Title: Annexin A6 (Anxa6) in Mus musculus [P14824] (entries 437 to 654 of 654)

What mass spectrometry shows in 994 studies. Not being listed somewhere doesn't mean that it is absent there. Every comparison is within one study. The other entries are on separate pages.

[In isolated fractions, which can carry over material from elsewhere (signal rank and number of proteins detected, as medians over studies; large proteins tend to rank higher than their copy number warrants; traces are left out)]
bone marrow-derived dendritic cells, phagosomes [rank 260 of 2300 (1 study)]
mouse embryonic fibroblasts, extracellular vesicles [rank 110 of 380 (1 study)]
liver, membranes [rank 340 of 3500 (1 study)]
embryonic fibroblasts, chromatin gradient fraction 3 [rank 190 of 990 (1 study)]
MIN6 cells, culture medium [rank 200 of 1100 (1 study)]
cerebral cortex, synaptic membranes [rank 210 of 1100 (1 study)]
heart, membranes [rank 380 of 3800 (2 studies, 140 to 610)]
cerebellum, synaptic membranes [rank 340 of 3000 (1 study)]
embryonic fibroblasts, chromatin gradient fraction 2 [rank 280 of 1900 (1 study)]
Tm1 cells, culture medium [rank 200 of 940 (1 study)]
embryonic stem cells, cytosol [rank 370 of 3300 (1 study)]
bone marrow neutrophils, neutrophil extracellular traps [rank 450 of 4600 (1 study)]
retina, membranes [rank 430 of 4200 (1 study)]
C2C12 myotubes, culture medium [rank 230 of 1200 (1 study)]
early differentiated embryonic stem cells, chromatin [rank 430 of 4200 (1 study)]
3T3-J2 fibroblasts, culture medium [rank 220 of 1100 (1 study)]
striatum, synaptic membranes [rank 330 of 2400 (1 study)]
C2C12 cells, extracellular vesicles [rank 160 of 540 (1 study)]
iKras PDAC cells, OOPS organic phase [rank 360 of 2600 (1 study)]
Melan-a cells, culture medium [rank 210 of 850 (1 study)]
splenic dendritic cells, plasma membrane [rank 260 of 1400 (1 study)]
brain, synaptosomes [rank 300 of 1800 (1 study)]
heart, decellularized extracellular matrix [rank 370 of 2600 (1 study)]
heart, mitochondria [rank 290 of 1600 (4 studies, 200 to 400)]
pancreatic cancer cells, culture medium [rank 390 of 2800 (1 study)]
brown adipocytes, mitochondria [rank 430 of 3200 (1 study)]
skeletal muscle, insoluble fraction [rank 320 of 1800 (1 study)]
iKras PDAC cells, RNA-bound proteins (OOPS interface) [rank 370 of 2200 (1 study)]
hepatocytes, culture medium [rank 300 of 1400 (1 study)]
bone marrow neutrophils, neutrophil extracellular traps (Mus musculus with SFTS virus) [rank 530 of 4200 (1 study)]
brain, mitochondria [rank 430 of 2700 (2 studies, 340 to 520)]
tail tendon, high salt/SDS extract [rank 290 of 1100 (1 study)]
striatum, crude synaptosomes [rank 250 of 830 (1 study)]
liver, nucleus [rank 450 of 2800 (1 study)]
synaptosomes [rank 420 of 2300 (2 studies, 410 to 420)]
hepatic stellate cells, membranes [rank 550 of 3900 (1 study)]
inferior colliculus, synaptosome-enriched P2 fraction [rank 610 of 4700 (1 study)]
TKE2 cells, extracellular vesicles [rank 330 of 1200 (1 study)]
hippocampus, soluble fraction [rank 370 of 1500 (1 study)]
B16-F10 cells, extracellular vesicles [rank 380 of 1500 (1 study)]
stem cells, chromatin [rank 650 of 4300 (1 study)]
liver, extracellular matrix [rank 550 of 2800 (1 study)]
liver, extracellular vesicles [rank 400 of 1400 (1 study)]
splenic dendritic cells, intracellular compartment [rank 430 of 1500 (1 study)]
embryonic stem cells, nuclear extract [rank 640 of 2700 (1 study)]
C2C12 cells, nucleus [rank 1000 of 5800 (1 study)]
hippocampus, synaptic membranes [rank 750 of 2900 (1 study)]
prefrontal cortex, synaptic membranes [rank 780 of 3100 (1 study)]
liver, mitochondria [rank 700 of 2400 (3 studies, 290 to 720)]
kidney, nuclear extract [rank 1200 of 7200 (1 study)]
cortical neuron soma, soma [rank 1100 of 5800 (1 study)]
epiblast stem cells, chromatin [rank 1000 of 4000 (1 study)]
mesothelial cells, membranes [rank 1300 of 6000 (1 study)]
E0771 LM2 cells, plasma membrane [rank 1000 of 3300 (1 study)]

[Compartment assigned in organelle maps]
cytosol [E14TG2a cells, RAW264.7 cells]

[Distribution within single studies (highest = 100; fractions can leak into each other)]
mesangial cells 100, glomerular endothelial cells 77, podocytes 33
liver 100, brain 51, kidney 46
intestinal smooth muscle 100, intestinal villus 61, intestinal crypt (Paneth cell-enriched) 31
lung 100, spleen 71, thymus 29, kidney 5
4-cell embryo 100, late 2-cell embryo 97, 8-cell embryo 91, morula 91, down to blastocyst 37
cultured microglia 100, microglia 33, BV-2 cells 26
liver 100, brain 53, kidney 44
skeletal muscle 100, gonadal adipose tissue 94, subcutaneous white adipose tissue 93, heart 63, down to kidney 10
sciatic nerve 100, dorsal root ganglion 46, dorsal spinal cord 33, paw skin 23
fractions of neural stem cells: cytosol 100, whole 62, nucleus 18
fractions of 4T1 cells: small extracellular vesicles 100, large extracellular vesicles 89, 2800 g pellet 78, motile vesicles 11, down to blebbisomes 11

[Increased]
trametinib plus nintedanib (7 days) vs untreated [secreted proteins in concentrated culture supernatant of mouse 9091 pancreatic cancer cells]: 2.1x (n=3)
rapamycin vs no rapamycin, both with anti-IgM + anti-CD40 + IL-4 [primary B cells from mouse lymph nodes, activated in culture]: 1.7x (n=3)
MYCi361 vs untreated, both activated [primary B cells from mouse lymph nodes]: 1.7x (n=3)
4 weeks vs 1 week of age [brain of C57BL/6J mice]: 1.6x (n=9)
cold (6 °C) for 7 days vs thermoneutrality (30 °C) [crude mitochondrial fraction from brown adipose tissue of adult mice]: 1.7x (n=3)
neonatal vs normal-hearing adult [cochleae of male BALB/c mice vs cochleae of adult male BALB/c mice]: 2.5x (n=3)
C. rodentium-attached vs non-attached cells, wild-type infection at 6 dpi [EpCAM+ colonic epithelial cells sorted from distal colon of C57BL/6 mice]: 1.4x (n=3)
C. rodentium-attached vs non-attached cells, CRM12 infection at 6 dpi [EpCAM+ colonic epithelial cells sorted from distal colon of C57BL/6 mice]: 1.5x (n=3)
Yamanaka factor induction (i4F-NES) vs control [cortex of E15.5 mouse embryos]: 3.5x (n=4)
serum/LIF steady state vs 2iL ground state [mouse E14Tg2a embryonic stem cells]: 2.7x (n=3)
2iL to serum/LIF for 7 days vs 2iL [mouse E14Tg2a embryonic stem cells]: 3.1x (n=3)
PD0325901 only (CHIR99021 withdrawn) for 3 days vs 2iL [mouse E14Tg2a embryonic stem cells]: 1.5x (n=3)
50 nM rapamycin (40 h) vs DMSO in Ctu1 knockout cells [mouse EPP2 pancreatic cancer cells with doxycycline-induced Cas9]: 1.7x (n=5)
50 nM rapamycin (40 h) vs DMSO in Elp3 knockout cells [mouse EPP2 pancreatic cancer cells with doxycycline-induced Cas9]: 1.7x (n=5)
day 4 neutrophils vs day 0 progenitors, control cells [neutrophils differentiated from mouse Hoxb8 cells for 4 days vs mouse Hoxb8 cell-derived progenitors, before differentiation]: 2.6x (n=3)
unilateral ureteral obstruction vs sham operation [kidney of adult mice]: 5.1x (n=5)
K6W-Ub transgenic vs wild type, at postnatal day 1 [whole lenses of postnatal day 1 C57BL/6J mice]: 1.4x (n=3)
postnatal day 1 vs embryonic day 15.5, wild type [whole lenses of postnatal day 1 C57BL/6J mice vs whole lenses of embryonic day 15.5 C57BL/6J mice]: 1.6x (n=3)
AML1-ETO-driven vs MLL-AF9-driven leukemia [leukemia stem cell-enriched GFP+Kit+ bone marrow cells from mice transplanted with LSK cells transduced with an oncogene]: 1.8x (n=4)
MYC-driven hepatocellular carcinoma (MYC on) vs normal liver (MYC off) [liver of LAP-tTA/tetO-MYC mice]: 2x (n=9)
hepatocyte Tsc1 knockout with RagA GTP vs wild type [livers of adult female mice after 24 h fasting]: 1.4x (n=4)
lorlatinib vs DMSO [mouse lung tumor-derived cells expressing Eml4-Alk variant 3]: 1.6x (n=4)
Neisseria OMVs (50 µg/mL, 24 h) vs PBS [mouse macrophages in culture]: 2.1x (n=3)
RNF185 shRNA knockdown vs empty pLKO vector control [mouse prostate cancer MPC3 cells]: 2.1x (n=3)
E17 vs E15.5 [polysome fraction from neocortex of CD-1 mice]: 1.9x (n=3)
postnatal day 5 vs day 2 [oocytes isolated from mouse ovaries]: 2.6x (n=6)
postnatal day 10 vs day 5 [oocytes isolated from mouse ovaries]: 1.6x (n=6)
postnatal day 15 vs day 10 [oocytes isolated from mouse ovaries]: 1.7x (n=6)
rd10 retinal degeneration vs wild type, both dark-reared [retina of dark-reared C57BL/6J mice at about postnatal day 37]: 1.6x (n=4)
rd10 retinal degeneration vs wild type [retinas of young adult C57BL/6J mice raised in the dark until P28 then in cyclic light]: 1.8x (n=6)
round spermatids vs late diplotene spermatocytes [sorted male germ cells from mouse testis]: 3x (n=3)
early pachytene vs zygotene spermatocytes [sorted male germ cells from mouse testis]: 1.7x (n=3)
4 weeks vs 1 week of age [spleen of C57BL/6J mice]: 1.8x (n=10)
glutamatergic neuron-specific Fbxo7 knockout vs wild type [synaptic membrane fraction from striatum of mice]: 2.7x (n=3)
high-fat diet vs control diet [subcutaneous white adipose tissue of adult male C57BL/6 mice]: 2.1x (n=6)
high-fat diet in low responders vs control diet [subcutaneous white adipose tissue of adult male C57BL/6 mice]: 1.8x (n=5)
embryonic day 13.5 vs embryonic day 12.5 [laser-capture microdissected tail tendon bundles of C57BL/6 mouse embryos]: 3.4x (n=3)
embryonic day 14.5 vs embryonic day 12.5 [laser-capture microdissected tail tendon bundles of C57BL/6 mouse embryos]: 4.2x (n=3)
human aromatase overexpression (AROM+) vs wild type [testis of 11-month-old male mice]: 3.7x (n=3)
Mov10l1 conditional knockout vs littermate control [testes of adult mice]: 2.3x (n=5)
NHWD870 (4 mg/kg, 3 weeks) vs untreated [testis of six-week-old male C57 mice]: 1.6x (n=3)

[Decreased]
high-fat diet vs normal chow diet [aorta arch of adult male Ldlr-/- mice]: 1.9x (n=5)
LPS + IL-4 stimulation vs naive [primary B cells from mouse lymph nodes, activated in culture]: 2.4x (n=3)
activated vs naive [primary B cells from mouse lymph nodes]: 2.3x (n=3)
LPS and IL-4 (24 h) vs naive [CD19+ B cells sorted from lymph nodes of adult C57BL/6 mice]: 1.9x (n=3)
anti-CD40 + IL-4 (40 h) vs naive [B cells purified from lymph nodes of adult C57BL/6 mice]: 5.2x (n=3)
anti-IgM (40 h) vs naive [B cells purified from lymph nodes of adult C57BL/6 mice]: 2.9x (n=3)
anti-IgM + anti-CD40 (40 h) vs naive [B cells purified from lymph nodes of adult C57BL/6 mice]: 4x (n=3)
anti-IgM + anti-CD40 + IL-4 (40 h) vs naive [B cells purified from lymph nodes of adult C57BL/6 mice]: 6.3x (n=3)
anti-IgM + IL-4 (40 h) vs naive [B cells purified from lymph nodes of adult C57BL/6 mice]: 7.3x (n=3)
blastocyst vs full-grown oocyte [blastocysts from C57BL/6J female x PWK/PhJ male mice, cultured in vitro from 8-cell embryos vs full-grown oocytes of C57BL/6J female mice]: 2.6x (n=2)
FOXO inhibitor vs none, both under mTOR inhibitor for 5 days [single pre-implantation mouse embryos]: 1.6x (n=4)
Candida albicans infection (5 days) vs PBS injection [flow-sorted bone marrow neutrophils of adult mice]: 1.6x (n=3)
LPS (48 h) vs unchallenged, wild type mice [bronchoalveolar lavage fluid of mice]: 2.7x
LPS (48 h) vs unchallenged, mannose receptor knockout mice [bronchoalveolar lavage fluid of mice]: 4.2x
24 h anti-CD3/CD28 activation vs resting, wild type [naive CD4 T cells sorted from lymph nodes of mice]: 1.5x (n=3)
CD3/CD28 stimulation for 48 h vs not stimulated, Foxk1 knockout [CD8+ T cells from wild-type mice]: 3.3x (n=4)
Pex2 knockout vs control [cerebral cortex of 10-day-old mice]: 1.6x (n=5)
DSS colitis day 80 vs healthy [decellularized extracellular matrix of colon from mice]: 2.2x (n=5)
wild-type C. rodentium-attached cells (6 dpi) vs uninfected [EpCAM+ colonic epithelial cells sorted from distal colon of C57BL/6 mice]: 1.6x (n=3)
CYLD-deficient vs wild-type, day 4 of reprogramming [mouse embryonic fibroblasts and early iPSC colonies during reprogramming with Yamanaka factors]: 1.6x (n=3)
day 3 vs day 0 of reprogramming, wild-type [mouse embryonic fibroblasts and early iPSC colonies during reprogramming with Yamanaka factors]: 1.8x (n=3)
day 3 vs day 0 of reprogramming, CYLD-deficient [mouse embryonic fibroblasts and early iPSC colonies during reprogramming with Yamanaka factors]: 3x (n=3)
Clpp knockout plus Lonp1 knockdown vs control [immortalized mouse embryonic fibroblasts]: 1.6x (n=3)
NOD vs B6 strain background [mouse embryonic stem cell lines cultured in 2i medium without feeders]: 1.4x (n=9)
2i + LIF medium vs serum + LIF medium [46C mouse embryonic stem cells]: 2x (n=2)
epiblast-like cells (48 h differentiation) vs naive embryonic stem cells, both wild type [epiblast-like cells differentiated for 48 h from mouse J1 embryonic stem cells vs naive mouse J1 embryonic stem cells cultured in 2i/LIF]: 2.4x (n=3)
8 weeks high-fat diet vs 8 weeks regular chow [epididymal visceral white adipose tissue of mice]: 1.8x (n=5)
4 weeks high-fat diet then 4 weeks chow vs 8 weeks regular chow [epididymal visceral white adipose tissue of mice]: 1.9x (n=5)
COX10 knockout vs wild type [gastrocnemius muscle of adult male mice]: 1.7x (n=3)
48 h vs 0 h [mouse embryonic stem cell-derived gastruloids]: 1.7x (n=3)
72 h vs 0 h [mouse embryonic stem cell-derived gastruloids]: 2x (n=3)
96 h vs 0 h [mouse embryonic stem cell-derived gastruloids]: 1.7x (n=3)
120 h vs 0 h [mouse embryonic stem cell-derived gastruloids]: 2x (n=3)
Ssbp1 knockout vs control [ultrapure mitochondria isolated from hearts of 17-week-old mice]: 1.7x (n=5)
heterozygous Chchd10 mutant knock-in vs wild type [heart tissue of mice]: 1.6x (n=4)
cardiac-specific Cox10 knockout vs wild type [heart of young mice]: 1.6x (n=5)
CMTR1 conditional knockout (Emx1-Cre) vs wild type [hippocampus of 10-week-old male mice]: 1.5x (n=4)
Kras G12D induction (doxycycline 24 h) vs uninduced [RNA-crosslinked protein interface fraction (OOPS) of mouse iKras pancreatic ductal adenocarcinoma cells]: 1.5x (n=6)
LPS (6 h) vs untreated [immortalized mouse macrophages (wild type)]: 1.7x (n=3)
LPS (24 h) vs untreated [immortalized mouse macrophages (wild type)]: 1.7x (n=3)
LPS (6 h) vs untreated, in MARCKS knockout cells [immortalized mouse macrophages with CRISPR MARCKS knockout]: 1.7x (n=3)
LPS (24 h) vs untreated, in MARCKS knockout cells [immortalized mouse macrophages with CRISPR MARCKS knockout]: 1.8x (n=3)
differentiated enterocyte-like state (Wnt inhibition with IWP-2) vs crypt-like state (Wnt stimulation with CHIR99021) [mini-gut organoids grown from mouse Lgr5+ intestinal stem cells in Matrigel]: 2.9x (n=3)
differentiated (Wnt inhibition, IWP-2) vs crypt-like (Wnt stimulation, CHIR99021) [mini-gut organoids grown in Matrigel from mouse Lgr5+ intestinal stem cells]: 2.9x (n=3)
4 weeks vs 1 week of age [kidney of C57BL/6J mice]: 1.6x (n=10)
Slc33a1 knockout with empty vector vs Slc33a1 cDNA add-back [Slc33a1 knockout KPK mouse lung cancer cells]: 1.4x (n=3)
DEN-induced tumor vs saline-treated liver [mitochondria isolated from liver of adult C3H/HeJ mice]: 2.5x (n=8)
DEN-induced tumor vs nontumor tissue of DEN-treated mice [mitochondria isolated from liver of adult C3H/HeJ mice]: 1.7x (n=9)
IMT vs vehicle, both on a high-fat diet [ultrapure mitochondria isolated from liver of adult male C57BL/6N mice on a high-fat diet]: 1.9x (n=3)
lean-mouse adipocyte EVs (ultracentrifugation) vs vehicle [SILAC heavy-labelled mouse MIN6 insulinoma cells]: 1.6x (n=4)
obese-mouse adipocyte EVs (ultracentrifugation) vs vehicle [SILAC heavy-labelled mouse MIN6 insulinoma cells]: 1.5x (n=4)
24 h activation with anti-CD3/CD28 vs resting, young mice [naive CD4+ T cells purified from spleens of mice]: 2.4x (n=3)
valinomycin vs vehicle [mouse NIH-3T3 fibroblasts]: 2.2x (n=3)
valinomycin with oleic acid vs valinomycin alone [mouse NIH-3T3 fibroblasts]: 1.7x (n=3)
zygotene vs leptotene spermatocytes [sorted male germ cells from mouse testis]: 2.3x (n=3)
early diplotene vs late pachytene spermatocytes [sorted male germ cells from mouse testis]: 2.5x (n=3)
R6/2 vs non-carrier, both with astrocyte-targeted ZFP [striatum of mice]: 3x (n=3)
smooth muscle-specific LRP1 knockout vs wild type [superior mesenteric artery of 14-week-old mice]: 2.5x (n=4)
Pax6+/- mutant vs Pax6+/+ control, basal tears [tears of adult female mice]: 2x (n=5)

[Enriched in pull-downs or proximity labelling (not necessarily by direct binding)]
CD6-Strep-tag pull-down vs untagged wild-type control, both treated 300 s with pervanadate [Strep-Tactin pull-downs from long-term expanded primary CD4+ T cells of C57BL/6 mice]: 3x (n=9)
ATG7(1) pull-down vs empty vector pull-down [anti-FLAG pull-downs from Atg7 knockout mouse embryonic fibroblasts]: 2.1x (n=3)
BirA*-LSD1 pull-down vs BirA*-NLS, before retinoic acid [streptavidin pull-downs from mouse embryonic stem cells stably expressing BirA* fusion proteins]: 2.3x (n=4)
Flag-SUZ12-S pull-down vs untagged Suz12 knockout [anti-FLAG pull-downs from nuclear extracts of mouse embryonic stem cells]: quantified only in SUZ12-S rescue (n=3)
EGFP-Fis1 pull-down vs EGFP-OMP25 pull-down [anti-GFP pull-downs from mouse fibroblasts expressing EGFP-tagged bait]: quantified only in Fis1 bait (n=3)
APEX2-CCNF biotinylation with biotin-phenol vs without biotin-phenol [streptavidin pull-downs from mouse N2a cells stably expressing myc-APEX2-CCNF]: quantified only in with biotin-phenol (n=3)
TMEM192-3xHA anti-HA LysoIP vs untagged background, cells expressing human APOE4 [anti-HA lysosome immunoprecipitates from mouse Neuro-2a neuroblastoma cells]: 9x (n=3)
Advillin-Cre TurboID vs Cre-negative control, both given biotin water [streptavidin pull-downs from plantar paw skin of adult mice fed biotin water]: 2.8x (n=9)
B2 SINE 5' fragment RNA pull-down vs biotin-only pull-down [sciatic nerve axoplasm of mice, pulled down with biotinylated RNA]: 2.9x (n=3)
B2 SINE 3' fragment RNA pull-down vs biotin-only pull-down [sciatic nerve axoplasm of mice, pulled down with biotinylated RNA]: 2.4x (n=3)

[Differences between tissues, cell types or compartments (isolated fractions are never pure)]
big EVs vs small EVs [Mus musculus 4T1 cells]: 17x lower (n=3)
MoVes vs small EVs [extracellular vesicles from mouse 4T1 breast cancer cells]: 7.8x lower (n=3)
MoVes vs large EVs [extracellular vesicles from mouse 4T1 breast cancer cells]: 8.9x lower (n=3)
brain capillary fraction vs whole brain lysate [Mus musculus]: 8.2x higher (n=4)
isolated brain endothelial cells vs full brain tissue [Mus musculus]: 1.8x higher (n=4)
cerebellum vs hippocampus, males [Mus musculus synaptic membranes]: 2.1x higher (n=4)
cerebellum vs frontal cortex [Mus musculus]: 1.5x higher (n=8)
GFP-positive interneurons vs GFP-negative cells, both sham [Mus musculus]: 4.7x lower (n=6)
cTECs vs mTECs [Mus musculus]: 1.5x higher (n=3)
dentate gyrus granule cells vs CA pyramidal cells [Mus musculus]: 2x higher (n=2)
BFP-positive vs reporter-negative cells [FACS-sorted cells from mouse embryonic stem cell-derived gastruloids]: 1.8x higher (n=3)
crypt region (Paneth cell-enriched) vs villi [laser-capture microdissected regions of mouse small intestine]: 2.1x lower (n=3)
crypt region (Paneth cell-enriched) vs smooth muscle [laser-capture microdissected regions of mouse small intestine]: 3.1x lower (n=3)
kidney vs liver, ZT4 [Mus musculus nuclear extract]: 4x lower (n=3)
kidney vs liver, ZT7 [Mus musculus nuclear extract]: 2.5x lower (n=3)
kidney vs liver, ZT10 [Mus musculus nuclear extract]: 3x lower (n=3)
lobule layer 8 vs lobule layer 1 [hepatocytes sorted by CD73 and E-cadherin from mouse liver]: 1.6x higher (n=5)
liver vs kidney [Mus musculus]: 1.4x higher (n=4)
liver vs brain [Mus musculus]: 2x higher (n=2)
pericentric heterochromatin vs whole nuclei, liver [Mus musculus liver]: 34x lower (n=3)
liver vs brain [Mus musculus]: 1.9x higher (n=2)
lung vs kidney [Mus musculus]: 16x higher (n=3)
lung vs liver, ZT7 [Mus musculus nuclear extract]: 4.6x higher (n=3)
lung vs liver, ZT10 [Mus musculus nuclear extract]: 1.9x higher (n=3)
nucleus vs whole cell input [mouse neural stem cells]: 3.4x lower (n=4)
nucleus vs cytosol [mouse neural stem cells]: 5.6x lower (n=4)
sorted mast cells vs total peritoneal exudate cells [Mus musculus]: 3x higher (n=6)
pDC vs cDC1 [Mus musculus]: 2.6x lower (n=4)
pDC vs cDC2 [Mus musculus]: 1.8x lower (n=4)
podocytes vs endothelial cells [Mus musculus]: 1.9x lower (n=5)
preCFU-E vs preMegE, both wild type [Mus musculus]: 1.5x lower (n=3)
epithelial cell-enriched fraction vs whole jejunum tissue [Mus musculus]: 6.9x lower (n=9)
TIS vs parental cell lysate [Mus musculus T-cell blasts]: 5.5x higher (n=3)
exosomes vs parental cell lysate [Mus musculus T-cell blasts]: 22x higher (n=3)
TIS vs parental cell lysate [Mus musculus T-cell blasts]: 5.4x higher (n=3)
exosomes vs parental cell lysate [Mus musculus T-cell blasts]: 18x higher (n=3)
thymus vs spleen [Mus musculus]: 2.8x lower (n=3)

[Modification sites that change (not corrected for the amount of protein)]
K377 ubiquitylation (GlyGly on lysine) (P14824): MuRF1 overexpression vs empty vector control [tibialis anterior muscle of adult C57BL/6 mice electroporated with plasmid]: quantified only in MuRF1 overexpression (n=4)
K81 ubiquitylation (GlyGly on lysine) (P14824): MuRF1 overexpression vs empty vector control [tibialis anterior muscle of adult C57BL/6 mice electroporated with plasmid]: 2x higher (n=4)
S494 phosphorylation (P14824): dexamethasone vs untreated, both insulin-stimulated [mouse 3T3-L1 adipocytes differentiated in culture]: 2.6x lower (n=4)
S494 phosphorylation (P14824): dexamethasone vs untreated, both unstimulated [mouse 3T3-L1 adipocytes differentiated in culture]: 2.3x lower (n=4)
Y340 phosphotyrosine (P14824): Fgfr2 lacking exon 18 vs full-length Fgfr2 [mouse NMuMG mammary epithelial cells stably expressing the indicated construct]: 3.8x higher (n=3)